**Fcgrt (IgG receptor FcRn large subunit p51), Rattus norvegicus**

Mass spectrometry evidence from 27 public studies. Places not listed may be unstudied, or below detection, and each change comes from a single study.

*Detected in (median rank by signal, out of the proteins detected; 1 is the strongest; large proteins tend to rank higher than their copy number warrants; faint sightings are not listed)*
  biotube graft; #800 of 1600 (1 study)
  bone marrow mesenchymal stromal cells; #1800 of 7300 (1 study)
  lung; #1600 of 5100 (3 studies, 1500 to 3300)
  liver; #1400 of 3700 (7 studies, 900 to 2100)
  spleen; #1300 of 2600 (1 study)
  testis; #2200 of 5600 (1 study)
  cardiac fibroblasts; #1800 of 2800 (1 study)
  trigeminal ganglion; #2500 of 4800 (1 study)
  spinal cord; #2900 of 6000 (2 studies, 2500 to 3300)
  kidney; #3100 of 6200 (4 studies, 1900 to 4100)
  skeletal muscle; #2400 of 3400 (1 study)
  submandibular gland; #2800 of 4700 (1 study)
  NR8383 cells; #3300 of 6000 (1 study)
  heart; #2900 of 4600 (5 studies, 2100 to 4600)
  right atrium; #3800 of 5700 (1 study)
  neurointermediate lobe of pituitary; #4600 of 7000 (1 study)

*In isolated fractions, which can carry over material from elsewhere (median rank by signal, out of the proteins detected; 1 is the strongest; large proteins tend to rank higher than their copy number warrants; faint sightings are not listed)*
  L6 myoblasts, membranes; #750 of 6200 (1 study)

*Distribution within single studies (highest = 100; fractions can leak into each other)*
  microvascular fragment spheroids 100, angiotumoroids 26, tumor cell spheroids 15

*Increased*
  angiotumoroids of primary rat breast tumor cells co-cultured with adipose-derived microvascular fragments in low-attachment culture vs spheroids of primary rat breast tumor cells grown in low-attachment culture; angiotumoroid (tumor cells plus microvascular fragments) vs tumor cell spheroid: 1.7-fold (n=4)
  neonatal rat ventricular myocytes in culture; Tbx18 transduction vs GFP transduction: 1.7-fold (n=5)

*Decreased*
  angiotumoroids of primary rat breast tumor cells co-cultured with adipose-derived microvascular fragments in low-attachment culture vs spheroids of rat adipose-derived microvascular fragments grown in low-attachment culture; angiotumoroid (tumor cells plus microvascular fragments) vs microvascular fragment spheroid: 3.9-fold (n=4)
  membrane-enriched fraction of rat L6 myoblast cell line differentiated into myotubes; 3 days of differentiation vs undifferentiated myoblasts: 1.4-fold (n=3)
  membrane-enriched fraction of rat L6 myoblast cell line differentiated into myotubes; 7-day myotubes vs undifferentiated myoblasts: 1.9-fold (n=3)

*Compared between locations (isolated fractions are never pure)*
  Rattus norvegicus; liver vs brain: 8.6-fold higher (n=8, technical repeats)
  Rattus norvegicus; lung vs kidney: 2.2-fold higher (n=4)